## 17.6 kDa class II heat shock protein (HSP17.6), Arabidopsis thaliana

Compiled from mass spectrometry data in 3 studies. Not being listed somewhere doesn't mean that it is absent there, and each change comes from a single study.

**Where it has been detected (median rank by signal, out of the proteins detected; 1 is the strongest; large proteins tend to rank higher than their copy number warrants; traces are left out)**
• cultured cells  no. 520 of 2800 (1 study)

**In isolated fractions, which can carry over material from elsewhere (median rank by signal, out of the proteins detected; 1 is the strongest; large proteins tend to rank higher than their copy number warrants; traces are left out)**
• seed, polysomes  no. 87 of 5300 (1 study)
• seed, monosomes  no. 320 of 6300 (1 study)

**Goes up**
• imbibed (48 h) vs after-ripened seeds, monosomal fraction, in seeds of Arabidopsis thaliana accession Cvi-0: 3.4× (n=3)
• heat acclimation (37 °C, 4.5 h) vs control 22 °C, wild type, in wild-type Arabidopsis thaliana seedlings: 23× (n=3)